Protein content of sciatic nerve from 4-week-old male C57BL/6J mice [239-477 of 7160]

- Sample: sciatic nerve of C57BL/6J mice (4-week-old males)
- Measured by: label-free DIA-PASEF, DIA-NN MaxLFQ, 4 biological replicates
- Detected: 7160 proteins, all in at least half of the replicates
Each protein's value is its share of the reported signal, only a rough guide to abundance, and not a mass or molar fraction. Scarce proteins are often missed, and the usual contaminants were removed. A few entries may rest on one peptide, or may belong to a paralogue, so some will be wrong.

Rplp2 (Large ribosomal subunit protein P2): 0.07%; Rpl19 (Large ribosomal subunit protein eL19): 0.07%; Uba1 (Ubiquitin-like modifier-activating enzyme 1): 0.07%; Rpl23a (Large ribosomal subunit protein uL23): 0.07%; Pzp (Pregnancy zone protein): 0.069%; Ehd2 (EH domain-containing protein 2): 0.069%; Serpinb6 (Serpin B6): 0.069%; Cox4i1 (Cytochrome c oxidase subunit 4 isoform 1, mitochondrial): 0.068%; Prdx6 (Peroxiredoxin-6): 0.068%; Acaa2 (3-ketoacyl-CoA thiolase, mitochondrial): 0.068%; Gdi2 (Rab GDP dissociation inhibitor beta): 0.067%; Hspa12a (Heat shock 70 kDa protein 12A): 0.067%; Matn4 (Matrilin-4): 0.067%.
Pygb/Pygl/Pygm (Glycogen phosphorylase, brain form): 0.067%; Vdac1 (Non-selective voltage-gated ion channel VDAC1): 0.067%; Slc25a1 (Tricarboxylate transport protein, mitochondrial): 0.066%; Cat (Catalase): 0.066%; Rpl31 (Large ribosomal subunit protein eL31): 0.066%; Rala/Ralb (Ras-related protein Ral-A): 0.065%; Flna (Filamin-A): 0.065%; Vcp (Transitional endoplasmic reticulum ATPase): 0.064%; Nes (Nestin): 0.064%; Atp5f1d (ATP synthase F(1) complex subunit delta, mitochondrial): 0.064%; Vwa5a (von Willebrand factor A domain-containing protein 5A): 0.063%; Ube2d2/Ube2d2b/Ube2d3 (Ubiquitin-conjugating enzyme E2 D2): 0.063%; Rps3 (Small ribosomal subunit protein uS3): 0.062%.
Aco2 (Aconitate hydratase, mitochondrial): 0.062%; Got2 (Aspartate aminotransferase, mitochondrial): 0.062%; Rps18 (Small ribosomal subunit protein uS13): 0.062%; Akap12 (A-kinase anchor protein 12): 0.062%; Kng1 (Kininogen-1): 0.062%; Idh3a (Isocitrate dehydrogenase [NAD] subunit alpha, mitochondrial): 0.061%; Cap1 (Adenylyl cyclase-associated protein 1): 0.061%; Slc2a1 (Solute carrier family 2, facilitated glucose transporter member 1): 0.061%; Pgd (6-phosphogluconate dehydrogenase, decarboxylating): 0.061%; Otub1 (Ubiquitin thioesterase OTUB1): 0.061%; Got1 (Aspartate aminotransferase, cytoplasmic): 0.061%; Sbspon (Somatomedin-B and thrombospondin type-1 domain-containing protein): 0.06%; Glod4 (Glyoxalase domain-containing protein 4): 0.06%.
Septin2 (Septin-2): 0.06%; Acat2 (Acetyl-CoA acetyltransferase, cytosolic): 0.06%; Col4a2 (Collagen alpha-2(IV) chain): 0.06%; Capn2 (Calpain-2 catalytic subunit): 0.06%; Stip1 (Stress-induced-phosphoprotein 1): 0.06%; Aacs (Acetoacetyl-CoA synthetase): 0.059%; Tgfbi (Transforming growth factor-beta-induced protein ig-h3): 0.059%; Pfn2 (Profilin-2): 0.059%; Gstm5 (Glutathione S-transferase Mu 5): 0.059%; Serpina1e (Alpha-1-antitrypsin 1-5): 0.059%; Idh1/Idh2 (Isocitrate dehydrogenase [NADP] cytoplasmic): 0.059%; Asrgl1 (Isoaspartyl peptidase/L-asparaginase): 0.059%; Acot7 (Cytosolic acyl coenzyme A thioester hydrolase): 0.059%.
Cp (Ceruloplasmin): 0.058%; Hspb1 (Heat shock protein beta-1): 0.058%; Ctsd (Cathepsin D): 0.058%; Wdr1 (WD repeat-containing protein 1): 0.058%; Sri (Sorcin): 0.057%; Myh1/Myh3/Myh4/… (Myosin-1): 0.057%; Dstn (Destrin): 0.057%; Rps9 (Small ribosomal subunit protein uS4): 0.057%; Vwa1 (von Willebrand factor A domain-containing protein 1): 0.057%; St13 (Hsc70-interacting protein): 0.057%; Add1 (Alpha-adducin): 0.056%; Map6 (Microtubule-associated protein 6): 0.056%; Cntf (Ciliary neurotrophic factor): 0.056%.
Rtn3 (Reticulon-3): 0.056%; Rps2 (Small ribosomal subunit protein uS5): 0.056%; Apoa4 (Apolipoprotein A-IV): 0.056%; Dag1 (Dystroglycan 1): 0.056%; Cadm3 (Cell adhesion molecule 3): 0.056%; Atp5pb (ATP synthase peripheral stalk subunit b, mitochondrial): 0.055%; Vcl (Vinculin): 0.055%; Rpl10a (Large ribosomal subunit protein uL1): 0.055%; Cldn19 (Claudin-19): 0.055%; Rps3a (Small ribosomal subunit protein eS1): 0.055%; Flnb (Filamin-B): 0.055%; Cndp2 (Cytosolic non-specific dipeptidase): 0.054%; Spta1/Sptan1 (Spectrin alpha chain, erythrocytic 1): 0.053%.
Pea15 (Astrocytic phosphoprotein PEA-15): 0.053%; Tpm4 (Tropomyosin alpha-4 chain): 0.053%; Atp5f1c (ATP synthase F(1) complex subunit gamma, mitochondrial): 0.053%; Ywhaq (14-3-3 protein theta): 0.053%; Septin11/Septin6/Septin8 (Septin-11): 0.053%; Rpl27 (Large ribosomal subunit protein eL27): 0.052%; Dnm1/Dnm2/Dnm3 (Dynamin-1): 0.052%; Hspe1 (10 kDa heat shock protein, mitochondrial): 0.052%; Uqcrc1 (Cytochrome b-c1 complex subunit 1, mitochondrial): 0.052%; Myh10/Myh9 (Myosin-10): 0.051%; Drp2 (Dystrophin-related protein 2): 0.051%; Glud1 (Glutamate dehydrogenase 1, mitochondrial): 0.051%; Dpysl5 (Dihydropyrimidinase-related protein 5): 0.051%.
Rpl18 (Large ribosomal subunit protein eL18): 0.051%; Canx (Calnexin): 0.051%; Pdha1 (Pyruvate dehydrogenase E1 component subunit alpha, somatic form, mitochondrial): 0.051%; Rps6 (Small ribosomal subunit protein eS6): 0.05%; Aldh1a1/Aldh1a2/Aldh1a3/… (Aldehyde dehydrogenase 1A1): 0.05%; Ddah2 (Putative hydrolase DDAH2): 0.05%; Rpl22 (Large ribosomal subunit protein eL22): 0.05%; Acat1 (Acetyl-CoA acetyltransferase, mitochondrial): 0.049%; Etfa (Electron transfer flavoprotein subunit alpha, mitochondrial): 0.049%; Rack1 (Small ribosomal subunit protein RACK1): 0.049%; Ube2n (Ubiquitin-conjugating enzyme E2 N): 0.049%; Cnn3 (Calponin-3): 0.049%; Cmpk1 (UMP-CMP kinase): 0.049%.
Jam3 (Junctional adhesion molecule C): 0.049%; Atp6v1a (V-type proton ATPase catalytic subunit A): 0.049%; Rcn3 (Reticulocalbin-3): 0.048%; Fhl1 (Four and a half LIM domains protein 1): 0.048%; Epdr1 (Mammalian ependymin-related protein 1): 0.048%; Lxn (Latexin): 0.048%; Anxa1 (Annexin A1): 0.048%; Ehd1/Ehd2 (EH domain-containing protein 1): 0.048%; Nudt3 (Diphosphoinositol polyphosphate phosphohydrolase 1): 0.048%; Thy1 (Thy-1 membrane glycoprotein): 0.048%; Eef1g (Elongation factor 1-gamma): 0.047%; Septin9 (Septin-9): 0.047%; Rpl13 (Large ribosomal subunit protein eL13): 0.047%.
Hnrnpu (Heterogeneous nuclear ribonucleoprotein U): 0.047%; Lmnb1 (Lamin-B1): 0.047%; Cotl1 (Coactosin-like protein): 0.047%; Myh4 (Myosin-4): 0.047%; Trap1 (Heat shock protein 75 kDa, mitochondrial): 0.047%; Fabp5 (Fatty acid-binding protein 5): 0.047%; Rab7a (Ras-related protein Rab-7a): 0.047%; Atp1a3 (Sodium/potassium-transporting ATPase subunit alpha-3): 0.046%; Fbln5 (Fibulin-5): 0.046%; Capzb (F-actin-capping protein subunit beta): 0.046%; Psat1 (Phosphoserine aminotransferase): 0.046%; Serpinc1 (Antithrombin-III): 0.046%; Anxa3 (Annexin A3): 0.046%.
Arpc4 (Actin-related protein 2/3 complex subunit 4): 0.046%; Cnn2/Cnn3 (Calponin-2): 0.046%; Pdhb (Pyruvate dehydrogenase E1 component subunit beta, mitochondrial): 0.046%; Rab6a/Rab6b (Ras-related protein Rab-6A): 0.045%; A2m/Pzp (Alpha-2-macroglobulin-P): 0.045%; Glo1 (Lactoylglutathione lyase): 0.045%; Bcam (Basal cell adhesion molecule): 0.045%; Rpl26 (Large ribosomal subunit protein uL24): 0.045%; Uqcrc2 (Cytochrome b-c1 complex subunit 2, mitochondrial): 0.045%; Rufy1/Rufy2/Rufy3 (RUN and FYVE domain-containing protein 1): 0.045%; Hspd1 (60 kDa heat shock protein, mitochondrial): 0.045%; Atp6v1b1/Atp6v1b2 (V-type proton ATPase subunit B, kidney isoform): 0.045%; Ak3 (GTP:AMP phosphotransferase AK3, mitochondrial): 0.045%.
Rab2a (Ras-related protein Rab-2A): 0.044%; Myl1 (Myosin light chain 1/3, skeletal muscle isoform): 0.044%; Rpl8 (Large ribosomal subunit protein uL2): 0.044%; Gnaq (Guanine nucleotide-binding protein G(q) subunit alpha): 0.044%; Prdx5 (Peroxiredoxin-5, mitochondrial): 0.044%; Kif5a/Kif5b/Kif5c (Kinesin heavy chain isoform 5A): 0.044%; Dync1h1 (Cytoplasmic dynein 1 heavy chain 1): 0.044%; Rab13/Rab3a/Rab3b/… (Ras-related protein Rab-13): 0.044%; Nsf (Vesicle-fusing ATPase): 0.044%; Ugt8 (2-hydroxyacylsphingosine 1-beta-galactosyltransferase): 0.043%; Hadha (Trifunctional enzyme subunit alpha, mitochondrial): 0.043%; Kras/Nras (GTPase KRas): 0.043%; Atp5po (ATP synthase peripheral stalk subunit OSCP, mitochondrial): 0.043%.
Hnrnpa1 (Heterogeneous nuclear ribonucleoprotein A1): 0.043%; F13a1 (Coagulation factor XIII A chain): 0.043%; Akr1a1 (Aldo-keto reductase family 1 member A1): 0.043%; Cox6c (Cytochrome c oxidase subunit 6C): 0.043%; Dld (Dihydrolipoyl dehydrogenase, mitochondrial): 0.043%; Cycs (Cytochrome c, somatic): 0.043%; Eif4a1/Eif4a2/Eif4a3 (Eukaryotic initiation factor 4A-I): 0.043%; Crip2 (Cysteine-rich protein 2): 0.043%; Itgb1 (Integrin beta-1): 0.043%; Vsnl1 (Visinin-like protein 1): 0.043%; Pfkl/Pfkm/Pfkp (ATP-dependent 6-phosphofructokinase, liver type): 0.042%; Kpnb1 (Importin subunit beta-1): 0.042%; Etfb (Electron transfer flavoprotein subunit beta): 0.042%.
Cct8 (T-complex protein 1 subunit theta): 0.042%; Iah1 (Isoamyl acetate-hydrolyzing esterase 1 homolog): 0.042%; Hk1/Hkdc1 (Hexokinase-1): 0.042%; Copb2 (Coatomer subunit beta'): 0.042%; Hadhb (Trifunctional enzyme subunit beta, mitochondrial): 0.042%; Fdps (Farnesyl pyrophosphate synthase): 0.042%; Igh-3: 0.041%; Stxbp1 (Syntaxin-binding protein 1): 0.041%; Pafah1b1 (Platelet-activating factor acetylhydrolase IB subunit beta): 0.041%; Gnao1 (Guanine nucleotide-binding protein G(o) subunit alpha): 0.041%; Nono/Sfpq (Non-POU domain-containing octamer-binding protein): 0.041%; Eppk1/Plec (Epiplakin): 0.041%; Cyb5a (Cytochrome b5): 0.041%.
Tuba3a/Tuba4a (Tubulin alpha-3 chain): 0.041%; Sh3bgrl3 (SH3 domain-binding glutamic acid-rich-like protein 3): 0.041%; Snca/Sncb (Alpha-synuclein): 0.041%; Cfl2 (Cofilin-2): 0.04%; Tax1bp3 (Tax1-binding protein 3): 0.04%; Nme2 (Nucleoside diphosphate kinase B): 0.04%; Mylpf: 0.04%; Ppp2r1a (Serine/threonine-protein phosphatase 2A 65 kDa regulatory subunit A alpha isoform): 0.04%; Psma7 (Proteasome subunit alpha type-7): 0.04%; Col3a1 (Collagen alpha-1(III) chain): 0.04%; Fn1 (Fibronectin): 0.04%; Col6a5 (Collagen alpha-5(VI) chain): 0.04%; Tufm (Elongation factor Tu, mitochondrial): 0.039%.
Tecr (Very-long-chain enoyl-CoA reductase): 0.039%; Ogdh (2-oxoglutarate dehydrogenase complex component E1): 0.039%; Ikbip (Inhibitor of nuclear factor kappa-B kinase-interacting protein): 0.039%; Cct4 (T-complex protein 1 subunit delta): 0.039%; Aldh6a1 (Methylmalonate-semialdehyde/malonate-semialdehyde dehydrogenase [acylating], mitochondrial): 0.039%; Csrp1 (Cysteine and glycine-rich protein 1): 0.039%; Sh3bgrl (Adapter Sh3bgrl): 0.039%; Srsf4/Srsf5/Srsf6 (Serine/arginine-rich splicing factor 4): 0.039%; Capza1/Capza2 (F-actin-capping protein subunit alpha-1): 0.038%; Rpl14 (Large ribosomal subunit protein eL14): 0.038%; Sacm1l (Phosphatidylinositol-3-phosphatase SAC1): 0.038%; Wars1 (Tryptophan--tRNA ligase, cytoplasmic): 0.038%; Rps14 (Small ribosomal subunit protein uS11): 0.038%.
Esd (S-formylglutathione hydrolase): 0.038%; Hmgb1 (High mobility group protein B1): 0.038%; Rpl34 (Large ribosomal subunit protein eL34): 0.038%; Tagln2/Tagln3 (Transgelin-2): 0.038%; Echs1 (Enoyl-CoA hydratase, mitochondrial): 0.038%; Hras/Kras/Nras (GTPase HRas): 0.038%; Slc16a1 (Monocarboxylate transporter 1): 0.038%; Hsd17b11 (Estradiol 17-beta-dehydrogenase 11): 0.038%; Hadh (Hydroxyacyl-coenzyme A dehydrogenase, mitochondrial): 0.037%; Cavin3 (Caveolae-associated protein 3): 0.037%; Hnrnpk (Heterogeneous nuclear ribonucleoprotein K): 0.037%; Cbr1 (Carbonyl reductase [NADPH] 1): 0.037%; Gars1 (Glycine--tRNA ligase): 0.037%.
Pcbp1 (Poly(rC)-binding protein 1): 0.037%; Hsd17b10 (3-hydroxyacyl-CoA dehydrogenase type-2): 0.037%; Pgm1 (Phosphoglucomutase-1): 0.037%; Tln1 (Talin-1): 0.037%; Nptn (Neuroplastin): 0.037%; Myo1c (Unconventional myosin-Ic): 0.037%; Rpl4 (Large ribosomal subunit protein uL4): 0.037%; Macroh2a1/Macroh2a2 (Core histone macro-H2A.1): 0.037%; Cpne2/Cpne3/Cpne4/… (Copine-2): 0.036%; Gnas: 0.036%; Arf4 (ADP-ribosylation factor 4): 0.036%; Rps28 (Small ribosomal subunit protein eS28): 0.036%; Rufy3 (Protein RUFY3): 0.036%.
Tpm3 (Tropomyosin alpha-3 chain): 0.036%; S100b (Protein S100-B): 0.036%; Usp5 (Ubiquitin carboxyl-terminal hydrolase 5): 0.036%; H2ac20/Hist2h2aa1 (Histone H2A type 2-C): 0.036%; Hsd17b12 (Very-long-chain 3-oxoacyl-CoA reductase): 0.036%.